## Kansl3 (KAT8 regulatory NSL complex subunit 3) in Rattus norvegicus

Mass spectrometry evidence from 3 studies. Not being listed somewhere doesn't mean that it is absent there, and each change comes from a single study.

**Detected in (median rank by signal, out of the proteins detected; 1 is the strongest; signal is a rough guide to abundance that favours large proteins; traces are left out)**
heart primordium  rank 3600 of 7200 (1 study)
primitive heart tube  rank 4300 of 7100 (1 study)
INS-1E cells  rank 5600 of 10000 (1 study)

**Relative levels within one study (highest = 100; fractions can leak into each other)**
fractions of INS-1E cells: nucleus 100, membranes 87, whole 38, cytoplasm 12

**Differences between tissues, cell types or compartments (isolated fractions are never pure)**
cytoplasm vs total lysate, in Rattus norvegicus INS-1E cells: 4.2-fold lower (n=3)
membrane fraction vs total lysate, in Rattus norvegicus INS-1E cells: 1.8-fold higher (n=3)
nucleus vs total lysate, in Rattus norvegicus INS-1E cells: 2.5-fold higher (n=3)

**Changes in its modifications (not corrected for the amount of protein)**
S527 phosphorylation (Q3KR73): hyperosmotic stress vs untreated, in differentiated rat L6 myotubes: 3.8-fold higher (n=3)